== glyS, Glycine--tRNA ligase beta subunit in Bacillus subtilis ==

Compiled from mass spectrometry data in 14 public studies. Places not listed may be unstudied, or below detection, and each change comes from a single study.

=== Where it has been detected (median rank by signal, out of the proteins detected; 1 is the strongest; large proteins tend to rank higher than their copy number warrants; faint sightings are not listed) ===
pellicle biofilm [#200 of 2500 (1 study)]
spores [#200 of 1500 (2 studies, 140 to 260)]
spores and germinating cells [#210 of 1500 (1 study)]
cultured cells [#250 of 1600 (9 studies, middle half 170 to 320)]

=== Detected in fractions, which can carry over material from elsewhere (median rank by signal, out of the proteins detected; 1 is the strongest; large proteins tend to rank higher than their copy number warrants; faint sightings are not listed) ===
cultured cells, soluble fraction [#230 of 1700 (1 study)]
cultured cells, cytosol [#200 of 800 (1 study)]

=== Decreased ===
60 min at 54 °C vs before heat shock, wild type [Bacillus subtilis cultures grown in LB medium at 37 °C]: 1.6x (n=3)